**NAGly 20:4**

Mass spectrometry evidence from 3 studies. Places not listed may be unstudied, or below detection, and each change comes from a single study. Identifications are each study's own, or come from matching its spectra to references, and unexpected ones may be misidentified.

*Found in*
blood plasma (Homo sapiens); 2 studies
blood plasma (Ovis aries); 1 study
adipose tissue (Ovis aries); 1 study
carotid artery (Ovis aries); 1 study
pulmonary artery (Ovis aries); 1 study